== Protein abundance in mouse cerebral cortex pooled across ALS/FTD models, mitochondrial disease models and controls [1-315 of 4100] ==

Cerebral cortex was taken from mice carrying ALS/FTD-linked mutations in FUS or TDP-43, from mouse models of mitochondrial disease (including Aifm1-deficient Harlequin mice), and from control animals, then analysed by label-free proteomics. ALS is a fatal disease in which motor neurons die, and it sometimes occurs together with frontotemporal dementia. This list pools all genotypes and ages, so it describes the cortex proteome in general rather than any one model.

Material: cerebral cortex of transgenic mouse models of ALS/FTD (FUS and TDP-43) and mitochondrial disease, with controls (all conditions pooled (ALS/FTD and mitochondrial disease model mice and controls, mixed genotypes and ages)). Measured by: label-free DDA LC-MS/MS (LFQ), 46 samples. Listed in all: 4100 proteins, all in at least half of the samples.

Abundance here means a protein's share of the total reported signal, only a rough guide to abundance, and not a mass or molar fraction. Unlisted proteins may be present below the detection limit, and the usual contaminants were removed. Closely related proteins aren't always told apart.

Tuba1b (Tubulin alpha-1B chain): 3.1%; Actb (Actin, cytoplasmic 1): 2.8%; Tubb4b (Tubulin beta-4B chain): 2.6%; Atp1a2 (Sodium/potassium-transporting ATPase subunit alpha-2): 1.9%; Plp1 (Myelin proteolipid protein): 1.6%; Mbp: 1.6%; Gapdh (Glyceraldehyde-3-phosphate dehydrogenase): 1.5%; Atp5f1b (ATP synthase F(1) complex catalytic subunit beta, mitochondrial): 1.3%; Atp5f1a (ATP synthase F(1) complex subunit alpha, mitochondrial): 1.2%; Ckb (Creatine kinase B-type): 1.2%; Hspa8 (Heat shock cognate 71 kDa protein): 1.1%; Dpysl2 (Dihydropyrimidinase-related protein 2): 1.1%; Slc25a4 (ADP/ATP translocase 1): 1%; Cltc (Clathrin heavy chain 1): 1%; Mdh2 (Malate dehydrogenase, mitochondrial): 0.95%; Atp1a3 (Sodium/potassium-transporting ATPase subunit alpha-3): 0.95%; Aldoa (Fructose-bisphosphate aldolase A): 0.93%; Pkm (Pyruvate kinase PKM): 0.92%; Sptan1 (Spectrin alpha chain, non-erythrocytic 1): 0.92%; Eno1 (Alpha-enolase): 0.81%; Calm3/Calm2/Calm1/… (Calmodulin-3): 0.74%; Ywhae (14-3-3 protein epsilon): 0.67%.
Cnp (2',3'-cyclic-nucleotide 3'-phosphodiesterase): 0.66%; Ppia (Peptidyl-prolyl cis-trans isomerase A): 0.65%; Tubb2a (Tubulin beta-2A chain): 0.65%; Aco2 (Aconitate hydratase, mitochondrial): 0.65%; Stxbp1 (Syntaxin-binding protein 1): 0.63%; Sptbn1 (Spectrin beta chain, non-erythrocytic 1): 0.61%; Ywhaz (14-3-3 protein zeta/delta): 0.57%; Atp1b1 (Sodium/potassium-transporting ATPase subunit beta-1): 0.57%; Nefm (Neurofilament medium polypeptide): 0.53%; Nefl (Neurofilament light polypeptide): 0.52%; Pgk1 (Phosphoglycerate kinase 1): 0.49%; Got2 (Aspartate aminotransferase, mitochondrial): 0.49%; Dnm1 (Dynamin-1): 0.46%; Vdac1 (Non-selective voltage-gated ion channel VDAC1): 0.46%; Gnao1 (Guanine nucleotide-binding protein G(o) subunit alpha): 0.46%; Nsf (Vesicle-fusing ATPase): 0.46%; Mdh1 (Malate dehydrogenase, cytoplasmic): 0.45%; Hsp90aa1 (Heat shock protein HSP 90-alpha): 0.44%; H4c1 (Histone H4): 0.44%; Ldhb (L-lactate dehydrogenase B chain): 0.42%; Glul (Glutamine synthetase): 0.42%; Slc1a2 (Excitatory amino acid transporter 2): 0.4%.
Got1 (Aspartate aminotransferase, cytoplasmic): 0.36%; Hk1 (Hexokinase-1): 0.36%; Dync1h1 (Cytoplasmic dynein 1 heavy chain 1): 0.36%; Glud1 (Glutamate dehydrogenase 1, mitochondrial): 0.35%; Eno2 (Gamma-enolase): 0.34%; Atp1a1 (Sodium/potassium-transporting ATPase subunit alpha-1): 0.34%; Syn1 (Synapsin-1): 0.33%; Gfap (Glial fibrillary acidic protein): 0.32%; H2bc4/H2bc18/H2bc9/… (Histone H2B type 1-C/E/G): 0.31%; Mpz (Myelin protein P0): 0.31%; Camk2b (Calcium/calmodulin-dependent protein kinase type II subunit beta): 0.3%; Atp6v1a (V-type proton ATPase catalytic subunit A): 0.3%; Gnb1 (Guanine nucleotide-binding protein G(I)/G(S)/G(T) subunit beta-1): 0.29%; Crmp1 (Dihydropyrimidinase-related protein 1): 0.29%; Hsp90ab1 (Heat shock protein HSP 90-beta): 0.29%; Map2 (Microtubule-associated protein 2): 0.28%; Tpi1 (Triosephosphate isomerase): 0.28%; Tuba4a (Tubulin alpha-4A chain): 0.28%; Aldoc (Fructose-bisphosphate aldolase C): 0.27%; Eef1a2 (Elongation factor 1-alpha 2): 0.27%; Rps27a (Ubiquitin-ribosomal protein eS31 fusion protein): 0.27%; Hspd1 (60 kDa heat shock protein, mitochondrial): 0.26%.
Snap25 (Synaptosomal-associated protein 25): 0.26%; Camk2a (Calcium/calmodulin-dependent protein kinase type II subunit alpha): 0.25%; Cfl1 (Cofilin-1): 0.25%; Tubb3 (Tubulin beta-3 chain): 0.25%; Pgam1 (Phosphoglycerate mutase 1): 0.25%; Cs (Citrate synthase, mitochondrial): 0.24%; Slc25a3 (Solute carrier family 25 member 3): 0.24%; Prdx5 (Peroxiredoxin-5, mitochondrial): 0.24%; Map1a (Microtubule-associated protein 1A): 0.24%; Gdi1 (Rab GDP dissociation inhibitor alpha): 0.23%; Slc25a5 (ADP/ATP translocase 2): 0.23%; Uqcrc2 (Cytochrome b-c1 complex subunit 2, mitochondrial): 0.23%; Ywhag (14-3-3 protein gamma): 0.23%; Pebp1 (Phosphatidylethanolamine-binding protein 1): 0.22%; Uchl1 (Ubiquitin carboxyl-terminal hydrolase isozyme L1): 0.22%; Stx1b (Syntaxin-1B): 0.22%; Syt1 (Synaptotagmin-1): 0.22%; Ap2b1 (AP-2 complex subunit beta): 0.21%; Tubb4a (Tubulin beta-4A chain): 0.21%; Prdx6 (Peroxiredoxin-6): 0.21%; Ckmt1 (Creatine kinase U-type, mitochondrial): 0.21%; Gpi (Glucose-6-phosphate isomerase): 0.21%.
Atp2b2 (Plasma membrane calcium-transporting ATPase 2): 0.21%; Atp6v1b2 (V-type proton ATPase subunit B, brain isoform): 0.2%; Ina (Alpha-internexin): 0.2%; Ldha (L-lactate dehydrogenase A chain): 0.19%; Ap2a1 (AP-2 complex subunit alpha-1): 0.19%; Cox4i1 (Cytochrome c oxidase subunit 4 isoform 1, mitochondrial): 0.19%; Vsnl1 (Visinin-like protein 1): 0.19%; Uqcrc1 (Cytochrome b-c1 complex subunit 1, mitochondrial): 0.19%; Ppp3ca (Protein phosphatase 3 catalytic subunit alpha): 0.19%; Thy1 (Thy-1 membrane glycoprotein): 0.18%; Ndufs1 (NADH-ubiquinone oxidoreductase 75 kDa subunit, mitochondrial): 0.18%; Gpm6a (Neuronal membrane glycoprotein M6-a): 0.18%; Gstm1 (Glutathione S-transferase Mu 1): 0.18%; Idh3a (Isocitrate dehydrogenase [NAD] subunit alpha, mitochondrial): 0.18%; Gdi2 (Rab GDP dissociation inhibitor beta): 0.18%; Vdac2 (Non-selective voltage-gated ion channel VDAC2): 0.18%; Uba1 (Ubiquitin-like modifier-activating enzyme 1): 0.16%; Map1b (Microtubule-associated protein 1B): 0.16%; Rab3a (Ras-related protein Rab-3A): 0.16%; Atp5po (ATP synthase peripheral stalk subunit OSCP, mitochondrial): 0.16%; Vcp (Transitional endoplasmic reticulum ATPase): 0.16%; Ncam1 (Neural cell adhesion molecule 1): 0.16%.
Pdhb (Pyruvate dehydrogenase E1 component subunit beta, mitochondrial): 0.16%; Cntn1 (Contactin-1): 0.16%; Slc25a12 (Electrogenic aspartate/glutamate antiporter SLC25A12, mitochondrial): 0.16%; Atp2a2 (Sarcoplasmic/endoplasmic reticulum calcium ATPase 2): 0.16%; Mtco2 (Cytochrome c oxidase subunit 2): 0.15%; Plec (Plectin): 0.15%; Tubb5 (Tubulin beta-5 chain): 0.15%; Atp6v0a1 (V-type proton ATPase 116 kDa subunit a 1): 0.15%; Abat (4-aminobutyrate aminotransferase, mitochondrial): 0.15%; Pygm (Glycogen phosphorylase, muscle form): 0.14%; Syp (Synaptophysin): 0.14%; Atp5pd (ATP synthase peripheral stalk subunit d, mitochondrial): 0.14%; Ank2 (Ankyrin-2): 0.14%; Nme2 (Nucleoside diphosphate kinase B): 0.14%; Pdha1 (Pyruvate dehydrogenase E1 component subunit alpha, somatic form, mitochondrial): 0.14%; Sod1 (Superoxide dismutase [Cu-Zn]): 0.14%; Sptbn2 (Spectrin beta chain): 0.14%; H2ax (Histone H2AX): 0.13%; Atp1b2 (Sodium/potassium-transporting ATPase subunit beta-2): 0.13%; Idh3b (Isocitrate dehydrogenase): 0.13%; Atp5f1c (ATP synthase F(1) complex subunit gamma, mitochondrial): 0.13%; Pacsin1 (Protein kinase C and casein kinase substrate in neurons protein 1): 0.13%.
Map6 (Microtubule-associated protein 6): 0.13%; Pygb (Glycogen phosphorylase, brain form): 0.13%; Ca2 (Carbonic anhydrase 2): 0.13%; Tkt (Transketolase): 0.12%; Dlat (Dihydrolipoyllysine-residue acetyltransferase component of pyruvate dehydrogenase complex, mitochondrial): 0.12%; Pfkm (ATP-dependent 6-phosphofructokinase, muscle type): 0.12%; Prdx2 (Peroxiredoxin-2): 0.12%; Hspa4 (Heat shock 70 kDa protein 4): 0.12%; Nefh (Neurofilament heavy polypeptide): 0.12%; Septin7 (Septin): 0.12%; Ywhaq (14-3-3 protein theta): 0.12%; Sh3gl2 (Endophilin-A1): 0.12%; Sucla2 (Succinate--CoA ligase [ADP-forming] subunit beta, mitochondrial): 0.12%; Cox5a (Cytochrome c oxidase subunit 5A, mitochondrial): 0.12%; Ppp2r1a (Serine/threonine-protein phosphatase 2A 65 kDa regulatory subunit A alpha isoform): 0.12%; Epb41l3 (Band 4.1-like protein 3): 0.12%; Cycs (Cytochrome c, somatic): 0.11%; H3c2 (Histone H3.2): 0.11%; Syn2 (Synapsin-2): 0.11%; Prdx1 (Peroxiredoxin-1): 0.11%; Dld (Dihydrolipoyl dehydrogenase, mitochondrial): 0.11%; Slc12a5 (Solute carrier family 12 member 5): 0.11%.
Ap2m1 (AP-2 complex subunit mu): 0.11%; Tnr (Tenascin-R): 0.11%; Acat1 (Acetyl-CoA acetyltransferase, mitochondrial): 0.11%; Ywhah (14-3-3 protein eta): 0.1%; Ogdh (2-oxoglutarate dehydrogenase complex component E1): 0.1%; Atp6v1e1 (V-type proton ATPase subunit E 1): 0.1%; Eef2 (Elongation factor 2): 0.1%; Snap91 (Clathrin coat assembly protein AP180): 0.1%; Hspa9 (Stress-70 protein, mitochondrial): 0.1%; Sirt2 (NAD-dependent protein deacetylase sirtuin-2): 0.1%; Mapt (Microtubule-associated protein tau): 0.1%; Sdha (Succinate dehydrogenase [ubiquinone] flavoprotein subunit, mitochondrial): 0.1%; Cadps (Calcium-dependent secretion activator 1): 0.099%; Immt (MICOS complex subunit Mic60): 0.099%; Ndufa4 (Cytochrome c oxidase subunit NDUFA4): 0.099%; Rtn1 (Reticulon-1): 0.099%; Hnrnpa2b1 (Heterogeneous nuclear ribonucleoproteins A2/B1): 0.098%; Atp2b1 (Plasma membrane calcium-transporting ATPase 1): 0.098%; Vamp2 (Vesicle-associated membrane protein 2): 0.097%; Myh10 (Myosin-10): 0.096%; Mog (Myelin-oligodendrocyte glycoprotein): 0.096%; Atp5pb (ATP synthase peripheral stalk subunit b, mitochondrial): 0.096%.
Actn4 (Actinin alpha 4): 0.095%; Rab6a (Ras-related protein Rab-6A): 0.095%; Oxct1 (Succinyl-CoA:3-ketoacid coenzyme A transferase 1, mitochondrial): 0.093%; Vdac3 (Non-selective voltage-gated ion channel VDAC3): 0.092%; Prx (Periaxin): 0.092%; Septin5 (Septin-5): 0.092%; Arhgdia (Rho GDP-dissociation inhibitor 1): 0.092%; Hspa12a (Heat shock 70 kDa protein 12A): 0.092%; Ap2a2 (AP-2 complex subunit alpha-2): 0.092%; Ahcyl1 (S-adenosylhomocysteine hydrolase-like protein 1): 0.092%; Mif (Macrophage migration inhibitory factor): 0.09%; Gnb2 (Guanine nucleotide-binding protein G(I)/G(S)/G(T) subunit beta-2): 0.089%; Cand1 (Cullin-associated NEDD8-dissociated protein 1): 0.089%; Napb (Beta-soluble NSF attachment protein): 0.089%; Slc1a3 (Excitatory amino acid transporter 1): 0.088%; Tuba1a (Tubulin alpha-1A chain): 0.088%; Ncdn (Neurochondrin): 0.088%; Fh (Fumarate hydratase, mitochondrial): 0.086%; Atp6v0d1 (V-type proton ATPase subunit d 1): 0.085%; Vim (Vimentin): 0.084%; Synj1 (Synaptojanin-1): 0.084%; Hnrnpk (Heterogeneous nuclear ribonucleoprotein K): 0.083%.
Atp6v1c1 (V-type proton ATPase subunit C 1): 0.083%; Dpysl3 (Dihydropyrimidinase-related protein 3): 0.083%; Cox6c (Cytochrome c oxidase subunit 6C): 0.082%; Stip1 (Stress-induced-phosphoprotein 1): 0.082%; Ywhab (14-3-3 protein beta/alpha): 0.081%; Eef1a1 (Elongation factor 1-alpha 1): 0.08%; Tufm (Elongation factor Tu, mitochondrial): 0.08%; Arf5 (ADP-ribosylation factor 5): 0.079%; Ndufv1 (NADH dehydrogenase [ubiquinone] flavoprotein 1, mitochondrial): 0.079%; Rac1/Rac2 (Ras-related C3 botulinum toxin substrate 1): 0.078%; Hspe1 (10 kDa heat shock protein, mitochondrial): 0.078%; Fasn (Fatty acid synthase): 0.077%; Gpd2 (Glycerol-3-phosphate dehydrogenase, mitochondrial): 0.077%; Acta1 (Actin, alpha skeletal muscle): 0.077%; Myo5a (Unconventional myosin-Va): 0.077%; Hspa5 (Endoplasmic reticulum chaperone BiP): 0.076%; Cse1l (Exportin-2): 0.076%; Sod2 (Superoxide dismutase [Mn], mitochondrial): 0.075%; Pdia3 (Protein disulfide-isomerase A3): 0.075%; Basp1 (Brain acid soluble protein 1): 0.075%; Npepps (Puromycin-sensitive aminopeptidase): 0.075%; Septin6 (Septin-6): 0.074%.
Rtn4 (Reticulon-4): 0.073%; Cyc1 (Cytochrome c1, heme protein, mitochondrial): 0.073%; Arf1/Arf3/Arf2 (ADP-ribosylation factor 1): 0.073%; Uqcrfs1 (Cytochrome b-c1 complex subunit Rieske, mitochondrial): 0.072%; Gpd1 (Glycerol-3-phosphate dehydrogenase [NAD(+)], cytoplasmic): 0.071%; Fscn1 (Fascin): 0.071%; Cox6b1 (Cytochrome c oxidase subunit 6B1): 0.071%; Anxa6 (Annexin A6): 0.071%; Snca (Alpha-synuclein): 0.071%; Tpm3 (Tropomyosin 3, gamma): 0.071%; Nfasc (Neurofascin): 0.071%; Ndrg2 (Protein NDRG2): 0.069%; H1-3 (Histone H1.3): 0.069%; Slc3a2 (Amino acid transporter heavy chain SLC3A2): 0.069%; Slc25a11 (Mitochondrial 2-oxoglutarate/malate carrier protein): 0.067%; Tagln3 (Transgelin-3): 0.067%; Amph (Amphiphysin): 0.066%; Aldh5a1 (Succinate-semialdehyde dehydrogenase, mitochondrial): 0.065%; Pfkp (ATP-dependent 6-phosphofructokinase, platelet type): 0.064%; Dlst (Dihydrolipoyllysine-residue succinyltransferase component of 2-oxoglutarate dehydrogenase complex, mitochondrial): 0.064%; Slc25a22 (Mitochondrial glutamate carrier 1): 0.064%; Rap1gds1 (Rap1 GTPase-GDP dissociation stimulator 1): 0.064%.
Calb2 (Calretinin): 0.064%; Actn1 (F-actin cross-linking protein): 0.064%; Wdr1 (WD repeat-containing protein 1): 0.064%; Sfxn3 (Sideroflexin-3): 0.064%; Cct8 (T-complex protein 1 subunit theta): 0.063%; Qdpr (Dihydropteridine reductase): 0.062%; Park7 (Parkinson disease protein 7 homolog): 0.061%; Atp5pf (ATP synthase peripheral stalk subunit F6, mitochondrial): 0.061%; Anxa5 (Annexin A5): 0.061%; Ndufa9 (NADH dehydrogenase [ubiquinone] 1 alpha subcomplex subunit 9, mitochondrial): 0.061%; Nptn (Neuroplastin): 0.061%; Pgm1 (Phosphoglucomutase-1): 0.06%; Acot7 (Cytosolic acyl coenzyme A thioester hydrolase): 0.06%; Gstp1/Gstp2 (Glutathione S-transferase P 1): 0.06%; Cox5b (Cytochrome c oxidase subunit 5B, mitochondrial): 0.06%; Rab10 (Ras-related protein Rab-10): 0.06%; Slc6a11 (Sodium- and chloride-dependent GABA transporter 3): 0.06%; Rtn3 (Reticulon-3): 0.059%; Sv2a (Synaptic vesicle glycoprotein 2A): 0.059%; Acly (ATP-citrate synthase): 0.059%; Ndufs2 (NADH dehydrogenase [ubiquinone] iron-sulfur protein 2, mitochondrial): 0.059%; Gnai2 (Guanine nucleotide-binding protein G(i) subunit alpha-2): 0.058%.
Cox7a2 (Cytochrome c oxidase subunit 7A2, mitochondrial): 0.058%; Hspa4l (Heat shock 70 kDa protein 4L): 0.058%; Idh3g (Isocitrate dehydrogenase [NAD] subunit gamma 1, mitochondrial): 0.058%; Hist1h2af/Hist1h2ap/Hist1h2ao/… (Histone H2A type 1-F): 0.058%; Cap1 (Adenylyl cyclase-associated protein 1): 0.058%; Calr (Calreticulin): 0.058%; Stx1a (Syntaxin-1A): 0.057%; Pfn1 (Profilin-1): 0.057%; Atp6v1h (V-type proton ATPase subunit H): 0.057%; Uqcrb (Cytochrome b-c1 complex subunit 7): 0.057%; Mag (Myelin-associated glycoprotein): 0.057%; Capza2 (F-actin-capping protein subunit alpha-2): 0.056%; Uqcrq (Cytochrome b-c1 complex subunit 8): 0.056%; Dynll2 (Dynein light chain 2, cytoplasmic): 0.056%; Mapk1 (Mitogen-activated protein kinase 1): 0.056%; Bcan (Brevican core protein): 0.055%; Gls (Glutaminase kidney isoform, mitochondrial): 0.055%; Cyfip2 (Cytoplasmic FMR1-interacting protein 2): 0.055%; Slc4a4 (Electrogenic sodium bicarbonate cotransporter 1): 0.055%; Opa1 (Dynamin-like GTPase OPA1, mitochondrial): 0.055%; Ckm (Creatine kinase M-type): 0.055%; Sncb (Beta-synuclein): 0.054%.
Hsp90b1 (Endoplasmin): 0.054%; Gda (Guanine deaminase): 0.054%; Add1 (Alpha-adducin): 0.054%; Nckap1 (Nck-associated protein 1): 0.053%; Actr3 (Actin-related protein 3): 0.052%; Hnrnpa3 (Heterogeneous nuclear ribonucleoprotein A3): 0.052%; Pc (Pyruvate carboxylase, mitochondrial): 0.052%; Nxn (Nucleoredoxin): 0.052%; Hsph1 (Heat shock protein 105 kDa): 0.052%; Bsn (Protein bassoon): 0.052%; Dnm1l (Dynamin-1-like protein): 0.051%; Bdh1 (D-beta-hydroxybutyrate dehydrogenase, mitochondrial): 0.051%; Camkv (CaM kinase-like vesicle-associated protein): 0.051%; Fabp5 (Fatty acid-binding protein 5): 0.051%; Cisd1 (CDGSH iron-sulfur domain-containing protein 1): 0.051%; Ube2n (Ubiquitin-conjugating enzyme E2 N): 0.051%; Eef1g (Elongation factor 1-gamma): 0.051%; Dlg4 (Disks large homolog 4): 0.051%; Atp5me (ATP synthase F(0) complex subunit e, mitochondrial): 0.051%; Gng2 (Guanine nucleotide-binding protein G(I)/G(S)/G(O) subunit gamma-2): 0.05%; Plcb1 (1-phosphatidylinositol 4,5-bisphosphate phosphodiesterase beta-1): 0.05%; Hnrnpu (Heterogeneous nuclear ribonucleoprotein U): 0.05%.
Actr2 (Actin-related protein 2): 0.05%; Ogdhl (2-oxoglutarate dehydrogenase-like, mitochondrial): 0.05%; Add2 (Beta-adducin): 0.049%; Cct3 (T-complex protein 1 subunit gamma): 0.049%; Tppp (Tubulin polymerization-promoting protein): 0.049%; Capzb (F-actin-capping protein subunit beta): 0.049%; Rab2a (Ras-related protein Rab-2A): 0.049%.

Cytoskeletal proteins (tubulins, actin, spectrins, neurofilaments) and energy-metabolism enzymes (glycolytic enzymes, ATP synthase subunits, malate dehydrogenases) rank highest. Myelin proteins (Plp1, Mbp, Cnp) and astrocyte markers (Atp1a2, Glul, Slc1a2) are also prominent, reflecting the mixture of cell types in cortex. Values are each protein's share of the total protein signal, not absolute amounts. The replicates are not all separate animals: FUS and TDP-43 samples were each run twice.